## APPL2, Uncharacterized protein in Gallus gallus

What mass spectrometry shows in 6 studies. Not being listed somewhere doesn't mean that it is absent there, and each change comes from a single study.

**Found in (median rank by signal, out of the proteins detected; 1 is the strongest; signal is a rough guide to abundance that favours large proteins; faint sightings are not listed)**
  embryonic fibroblasts — #950 of 2300 (1 study)
  brain — #2400 of 6300 (1 study)
  liver — #2400 of 5300 (1 study)
  bursa of Fabricius (Gallus gallus with Reticuloendotheliosis virus) — #2500 of 5600 (1 study)
  chondrogenic micromass culture — #3300 of 5900 (1 study)
  midbrain — #3900 of 5800 (1 study)

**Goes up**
  day 15 vs day 1 of chondrogenic culture — chondrogenic micromass cultures from chicken embryonic limb bud chondroprogenitor cells — 3.5× (n=3)
  day 6 vs day 1 of chondrogenic culture — chondrogenic micromass cultures from chicken embryonic limb bud chondroprogenitor cells — 2.2× (n=3)